**RNA-bound proteome of human KU812 chronic myeloid leukemia cells captured by orthogonal organic phase separation [1-198 of 1389]**

KU812 is a BCR-ABL1-positive human cell line established from a patient with chronic myeloid leukemia in blast crisis. Cells were UV-crosslinked so that proteins in direct contact with RNA become covalently attached. The RNA-protein complexes were then recovered from the interphase of repeated TRIzol-chloroform extractions, a method called orthogonal organic phase separation (OOPS). After RNA digestion, the released proteins were identified by tandem-mass-tag mass spectrometry.

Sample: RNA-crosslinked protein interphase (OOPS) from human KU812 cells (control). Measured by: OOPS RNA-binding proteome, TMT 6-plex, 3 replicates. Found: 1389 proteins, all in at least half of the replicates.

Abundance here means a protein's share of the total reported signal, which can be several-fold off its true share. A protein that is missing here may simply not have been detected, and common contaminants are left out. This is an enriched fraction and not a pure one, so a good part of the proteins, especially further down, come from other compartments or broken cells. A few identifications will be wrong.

1. Heterogeneous nuclear ribonucleoproteins C1/C2 (HNRNPC) [P07910]; 1.7%
2. Leucine rich pentatricopeptide repeat containing (LRPPRC) [A0A804HL40]; 1.4%
3. Heterogeneous nuclear ribonucleoprotein Q (SYNCRIP) [O60506]; 1.2%
4. Nucleolin (NCL) [H7BY16]; 1.2%
5. Eukaryotic translation initiation factor 5B (EIF5B) [O60841]; 1.1%
6. Far upstream element-binding protein 2 (KHSRP) [Q92945]; 1%
7. Heterogeneous nuclear ribonucleoprotein M (HNRNPM) [P52272]; 0.98%
8. Small ribosomal subunit protein uS5 (RPS2) [P15880]; 0.95%
9. High mobility group protein B1 (HMGB1) [P09429]; 0.89%
10. Heat shock protein HSP 90-alpha (HSP90AA1) [P07900]; 0.83%
11. Heterogeneous nuclear ribonucleoproteins A2/B1 (HNRNPA2B1) [P22626]; 0.82%
12. Putative RNA-binding protein Luc7-like 2 (LUC7L2) [Q9Y383]; 0.81%
13. Thyroid hormone receptor-associated protein 3 (THRAP3) [Q9Y2W1]; 0.79%
14. DNA topoisomerase 1 (TOP1) [P11387]; 0.75%
15. Actin, cytoplasmic 1 (ACTB) [P60709]; 0.69%
16. Heterogeneous nuclear ribonucleoprotein R (HNRNPR) [O43390]; 0.68%
17. Lupus La protein (SSB) [P05455]; 0.66%
18. Heterogeneous nuclear ribonucleoprotein D0 (HNRNPD) [Q14103]; 0.65%
19. Bcl-2-associated transcription factor 1 (BCLAF1) [Q9NYF8]; 0.64%
20. Tubulin alpha chain (TUBA1C) [F5H5D3]; 0.63%
21. Histone H2B type 1-L (H2BC13) [Q99880]; 0.61%
22. Heterogeneous nuclear ribonucleoprotein A1 (HNRNPA1) [P09651]; 0.59%
23. SERPINE1 mRNA-binding protein 1 (SERBP1) [Q8NC51]; 0.58%
24. Heterogeneous nuclear ribonucleoprotein K (HNRNPK) [A0A994J4E9]; 0.57%
25. Acidic leucine-rich nuclear phosphoprotein 32 family member A (ANP32A) [P39687]; 0.55%
26. Ubiquitin-ribosomal protein eS31 fusion protein (RPS27A) [P62979]; 0.51%
27. Heterogeneous nuclear ribonucleoprotein H (HNRNPH1) [P31943]; 0.51%
28. Y-box-binding protein 1 (YBX1) [P67809]; 0.49%
29. Alpha-enolase (ENO1) [P06733]; 0.49%
30. Far upstream element-binding protein 3 (FUBP3) [Q96I24]; 0.48%
31. Pre-mRNA processing factor 40 homolog A (PRPF40A) [A0A7N4I394]; 0.46%
32. Hypoxia up-regulated protein 1 (HYOU1) [Q9Y4L1]; 0.46%
33. Interleukin enhancer-binding factor 3 (ILF3) [Q12906]; 0.45%
34. Heterogeneous nuclear ribonucleoprotein L (HNRNPL) [A0A3B3ITJ4]; 0.45%
35. Serine/arginine repetitive matrix protein 2 (SRRM2) [Q9UQ35]; 0.45%
36. RNA-binding protein Raly (RALY) [Q9UKM9]; 0.44%
37. Matrin 3 (MATR3) [A8MXP9]; 0.44%
38. RNA helicase (DDX46) [A0A0C4DG89]; 0.44%
39. Pinin (PNN) [Q9H307]; 0.44%
40. Poly(rC)-binding protein 1 (PCBP1) [Q15365]; 0.44%
41. Cyclin-dependent kinase 11B (CDK11B) [P21127]; 0.43%
42. Proliferation-associated protein 2G4 (PA2G4) [Q9UQ80]; 0.43%
43. RNA-binding protein 25 (RBM25) [P49756]; 0.42%
44. Lamin A/C (LMNA) [A0A6Q8PFJ0]; 0.42%
45. Polypyrimidine tract-binding protein 1 (PTBP1) [A0A0U1RRM4]; 0.42%
46. Heterogeneous nuclear ribonucleoprotein U (HNRNPU) [Q00839]; 0.41%
47. Heat shock cognate 71 kDa protein (HSPA8) [P11142]; 0.4%
48. Heat shock protein HSP 90-beta (HSP90AB1) [P08238]; 0.4%
49. Nucleolar transcription factor 1 (UBTF) [P17480]; 0.39%
50. Treacle ribosome biogenesis factor 1 (TCOF1) [E7ETY2]; 0.39%
51. Stress-70 protein, mitochondrial (HSPA9) [A0A7I2V2G2]; 0.38%
52. U2 snRNP-associated SURP motif-containing protein (U2SURP) [O15042]; 0.38%
53. Probable ATP-dependent RNA helicase DDX5 (DDX5) [P17844]; 0.37%
54. Splicing factor, proline- and glutamine-rich (SFPQ) [P23246]; 0.37%
55. Fructose-bisphosphate aldolase A (ALDOA) [P04075]; 0.37%
56. Tyrosine--tRNA ligase, cytoplasmic (YARS1) [P54577]; 0.36%
57. RNA-binding protein FUS (FUS) [P35637]; 0.36%
58. Nucleophosmin (NPM1) [A0A7I2V5S2]; 0.35%
59. Tubulin beta-4B chain (TUBB4B) [P68371]; 0.35%
60. ELAV-like protein 1 (ELAVL1) [Q15717]; 0.35%
61. RNA-binding motif protein, X chromosome (RBMX) [P38159]; 0.35%
62. Nucleolar and coiled-body phosphoprotein 1 (NOLC1) [A0A0A0MRM9]; 0.35%
63. Endoplasmic reticulum chaperone BiP (HSPA5) [P11021]; 0.35%
64. Large ribosomal subunit protein uL18 (RPL5) [P46777]; 0.35%
65. Polyadenylate-binding protein 1 (PABPC1) [P11940]; 0.35%
66. Non-POU domain containing octamer binding (NONO) [A0A7I2V535]; 0.34%
67. DEK oncogene (DNA binding), isoform CRA_b (DEK) [H0Y993]; 0.34%
68. La-related protein 1 (LARP1) [Q6PKG0]; 0.34%
69. 60 kDa heat shock protein, mitochondrial (HSPD1) [A0A7I2V599]; 0.34%
70. Heterogeneous nuclear ribonucleoprotein D-like (HNRNPDL) [O14979]; 0.33%
71. La-related protein 7 (LARP7) [A0A8Q3SHF1]; 0.33%
72. Luc7-like protein 3 (LUC7L3) [O95232]; 0.33%
73. Large ribosomal subunit protein uL4 (RPL4) [P36578]; 0.32%
74. Histone H1.4 (H1-4) [P10412]; 0.32%
75. Small ribosomal subunit protein eS1 (RPS3A) [P61247]; 0.32%
76. Heterogeneous nuclear ribonucleoprotein H3 (HNRNPH3) [P31942]; 0.31%
77. Insulin-like growth factor 2 mRNA-binding protein 1 (IGF2BP1) [Q9NZI8]; 0.31%
78. Microtubule-associated protein 4 (MAP4) [P27816]; 0.3%
79. Acidic leucine-rich nuclear phosphoprotein 32 family member E (ANP32E) [Q9BTT0]; 0.29%
80. Insulin-like growth factor 2 mRNA-binding protein 3 (IGF2BP3) [O00425]; 0.29%
81. Heat shock 70 kDa protein 1B (HSPA1B) [A0A0G2JIW1]; 0.28%
82. Serine and arginine rich splicing factor 11 (SRSF11) [Q5T760]; 0.28%
83. TAR DNA-binding protein 43 (TARDBP) [A0A087WX29]; 0.28%
84. U1 small nuclear ribonucleoprotein 70 kDa (SNRNP70) [P08621]; 0.27%
85. Peptidyl-prolyl cis-trans isomerase A (PPIA) [P62937]; 0.27%
86. RNA-binding protein 28 (RBM28) [Q9NW13]; 0.27%
87. Cold shock domain containing E1 (CSDE1) [A0A8I5KW72]; 0.26%
88. Ribosomal L1 domain-containing protein 1 (RSL1D1) [O76021]; 0.25%
89. Acidic leucine-rich nuclear phosphoprotein 32 family member B (ANP32B) [Q92688]; 0.25%
90. Peroxiredoxin-1 (PRDX1) [Q06830]; 0.25%
91. Large ribosomal subunit protein uL2 (RPL8) [P62917]; 0.25%
92. Serine/arginine-rich splicing factor 5 (SRSF5) [Q13243]; 0.25%
93. Lamin-B1 (LMNB1) [P20700]; 0.24%
94. Solute carrier family 3 member 2 (SLC3A2) [F5GZS6]; 0.24%
95. Heat shock protein 90 beta family member 1 (HSP90B1) [A0A7P0TAE1]; 0.24%
96. Heterogeneous nuclear ribonucleoprotein A/B (HNRNPAB) [D6RBZ0]; 0.24%
97. Heterogeneous nuclear ribonucleoprotein F (HNRNPF) [P52597]; 0.24%
98. FACT complex subunit SSRP1 (SSRP1) [Q08945]; 0.24%
99. Triosephosphate isomerase (TPI1) [P60174]; 0.24%
100. SET nuclear proto-oncogene (SET) [A0A0C4DFV9]; 0.23%
101. ATP synthase F(1) complex subunit beta, mitochondrial (ATP5F1B) [P06576]; 0.23%
102. Pericentriolar material 1 (PCM1) [H0YBA1]; 0.23%
103. Nucleolysin TIAR (TIAL1) [Q01085]; 0.23%
104. RNA helicase (DDX17) [A0A5H1ZRQ2]; 0.23%
105. Stress-induced-phosphoprotein 1 (STIP1) [P31948]; 0.23%
106. Protein disulfide-isomerase A3 (PDIA3) [P30101]; 0.23%
107. Pumilio RNA binding family member 1 (PUM1) [Q5T1Z8]; 0.23%
108. Heterogeneous nuclear ribonucleoprotein A3 (HNRNPA3) [P51991]; 0.23%
109. Phosphoglycerate kinase 1 (PGK1) [P00558]; 0.23%
110. Alpha-actinin-4 (ACTN4) [O43707]; 0.22%
111. Serine/threonine-protein kinase PRP4 homolog (PRP4K) [Q13523]; 0.22%
112. Far upstream element-binding protein 1 (FUBP1) [Q96AE4]; 0.22%
113. Malate dehydrogenase, mitochondrial (MDH2) [P40926]; 0.21%
114. Poly(rC) binding protein 2 (PCBP2) [F8VZX2]; 0.21%
115. RNA-binding protein 39 (RBM39) [Q14498]; 0.21%
116. 17S U2 SnRNP complex component HTATSF1 (HTATSF1) [O43719]; 0.21%
117. Elongation factor 1-alpha 1 (EEF1A1) [P68104]; 0.21%
118. Small ribosomal subunit protein eS19 (RPS19) [P39019]; 0.2%
119. Protein PRRC2C (PRRC2C) [Q9Y520]; 0.2%
120. Serrate RNA effector molecule homolog (SRRT) [Q9BXP5]; 0.2%
121. Eukaryotic translation initiation factor 3 subunit A (EIF3A) [Q14152]; 0.2%
122. Talin-1 (TLN1) [Q9Y490]; 0.2%
123. Large ribosomal subunit protein uL30 (RPL7) [P18124]; 0.2%
124. Elongation factor 2 (EEF2) [P13639]; 0.2%
125. Keratin, type II cytoskeletal 8 (KRT8) [P05787]; 0.2%
126. T-complex protein 1 subunit delta (CCT4) [P50991]; 0.2%
127. Splicing factor U2AF 65 kDa subunit (U2AF2) [P26368]; 0.19%
128. Scaffold attachment factor B1 (SAFB) [Q15424]; 0.19%
129. Transcription intermediary factor 1-beta (TRIM28) [Q13263]; 0.19%
130. Transformer-2 protein homolog beta (TRA2B) [P62995]; 0.19%
131. Large ribosomal subunit protein eL6 (RPL6) [Q02878]; 0.19%
132. KH domain-containing, RNA-binding, signal transduction-associated protein 1 (KHDRBS1) [Q07666]; 0.19%
133. Bystin (BYSL) [Q13895]; 0.19%
134. Src substrate cortactin (CTTN) [Q14247]; 0.19%
135. Interleukin enhancer binding factor 2 (ILF2) [B4DY09]; 0.19%
136. Tubulin beta chain (TUBB) [P07437]; 0.18%
137. Annexin A2 (ANXA2) [P07355]; 0.18%
138. Hepatoma-derived growth factor-related protein 2 (HDGFL2) [Q7Z4V5]; 0.18%
139. Small ribosomal subunit protein uS2 (RPSA) [P08865]; 0.18%
140. Small ribosomal subunit protein uS17 (RPS11) [P62280]; 0.18%
141. Heterogeneous nuclear ribonucleoprotein A0 (HNRNPA0) [Q13151]; 0.18%
142. 40S ribosomal protein S15 (RPS15) [K7EQJ5]; 0.18%
143. RNA polymerase-associated protein RTF1 homolog (RTF1) [Q92541]; 0.18%
144. Stathmin (STMN1) [P16949]; 0.17%
145. ATP-dependent RNA helicase DDX3X (DDX3X) [O00571]; 0.17%
146. Serine/arginine-rich splicing factor 1 (SRSF1) [J3KTL2]; 0.17%
147. Eukaryotic translation initiation factor 3 subunit C-like protein (EIF3CL) [B5ME19]; 0.17%
148. Histone H4 (H4C1) [P62805]; 0.17%
149. Vinculin (VCL) [P18206]; 0.17%
150. Arginine and glutamate-rich protein 1 (ARGLU1) [Q9NWB6]; 0.17%
151. Heat shock protein beta-1 (HSPB1) [P04792]; 0.17%
152. 14-3-3 protein gamma (YWHAG) [P61981]; 0.17%
153. Prosaposin (PSAP) [P07602]; 0.17%
154. Ubiquitin associated protein 2 like (UBAP2L) [F8W726]; 0.17%
155. L-lactate dehydrogenase (LDHB) [A0A5F9ZHM4]; 0.17%
156. serine--tRNA ligase (SARS1) [Q5T5C7]; 0.17%
157. Large ribosomal subunit protein eL20 (RPL18A) [M0R3D6]; 0.16%
158. Large ribosomal subunit protein eL14 (RPL14) [P50914]; 0.16%
159. RNA-binding protein 14 (RBM14) [Q96PK6]; 0.16%
160. Chloride intracellular channel protein 1 (CLIC1) [O00299]; 0.16%
161. RRM domain-containing protein (A0A590UK80); 0.16%
162. Integrin beta (ITGB1) [E7EUI6]; 0.16%
163. Probable rRNA-processing protein EBP2 (EBNA1BP2) [Q99848]; 0.16%
164. X-ray repair cross-complementing protein 6 (XRCC6) [P12956]; 0.16%
165. Apoptotic chromatin condensation inducer 1 (ACIN1) [E7EQT4]; 0.15%
166. 60S ribosomal protein L29 (RPL29) [A0A3B3ITT5]; 0.15%
167. Zinc finger CCCH domain-containing protein 18 (ZC3H18) [Q86VM9]; 0.15%
168. 40S ribosomal protein S24 (RPS24) [A0A2R8Y849]; 0.15%
169. Nuclear autoantigenic sperm protein (NASP) [P49321]; 0.15%
170. Eukaryotic translation initiation factor 3 subunit J (EIF3J) [O75822]; 0.15%
171. Large ribosomal subunit protein uL10 (RPLP0) [P05388]; 0.15%
172. Myb-binding protein 1A (MYBBP1A) [Q9BQG0]; 0.15%
173. Large ribosomal subunit protein P2 (RPLP2) [P05387]; 0.14%
174. Leucine-rich repeat-containing protein 59 (LRRC59) [Q96AG4]; 0.14%
175. Small ribosomal subunit protein uS3 (RPS3) [P23396]; 0.14%
176. T-complex protein 1 subunit theta (CCT8) [P50990]; 0.14%
177. Calreticulin (CALR) [A0A7P0T861]; 0.14%
178. Lin-28 homolog B (LIN28B) [A0A1B0GVD3]; 0.14%
179. Eukaryotic translation initiation factor 4B (EIF4B) [E7EX17]; 0.14%
180. Caprin-1 (CAPRIN1) [Q14444]; 0.14%
181. Eukaryotic translation initiation factor 4 gamma 1 (EIF4G1) [E7EUU4]; 0.14%
182. Glyceraldehyde-3-phosphate dehydrogenase (GAPDH) [P04406]; 0.14%
183. Eukaryotic translation initiation factor 1A, X-chromosomal (EIF1AX) [P47813]; 0.14%
184. Nuclear migration protein nudC (NUDC) [Q9Y266]; 0.14%
185. 14-3-3 protein epsilon (YWHAE) [P62258]; 0.14%
186. Sodium/potassium-transporting ATPase subunit beta-3 (ATP1B3) [P54709]; 0.14%
187. Calcium homeostasis endoplasmic reticulum protein (CHERP) [Q8IWX8]; 0.14%
188. Small ribosomal subunit protein eS4, X isoform (RPS4X) [P62701]; 0.14%
189. Large ribosomal subunit protein uL23 (RPL23A) [P62750]; 0.14%
190. Peroxiredoxin-6 (PRDX6) [P30041]; 0.14%
191. Peptidylprolyl isomerase G (PPIG) [A0A7I2V5Q5]; 0.14%
192. CUGBP Elav-like family member 1 (CELF1) [Q92879]; 0.13%
193. Protein disulfide-isomerase (P4HB) [A0A7P0TA35]; 0.13%
194. Ribosomal protein L24 (RPL24) [A0A994J4A5]; 0.13%
195. Plastin-2 (LCP1) [P13796]; 0.13%
196. Creatine kinase B-type (CKB) [P12277]; 0.13%
197. Transitional endoplasmic reticulum ATPase (VCP) [P55072]; 0.13%
198. Large ribosomal subunit protein eL27 (RPL27) [P61353]; 0.13%

Values are each protein's percentage share of the total captured signal, not absolute amounts. Heterogeneous nuclear ribonucleoproteins (HNRNPC, SYNCRIP, HNRNPM, HNRNPA2B1, HNRNPK and others), nucleolin, KHSRP and splicing factors such as LUC7L2 and THRAP3 rank near the top, as expected for an RNA-binding protein enrichment. Abundant proteins with less established RNA binding, such as actin, tubulin, HSP90 and enolase, also appear. These proteins are frequently recovered by whole-cell crosslinking approaches and may partly reflect carry-over.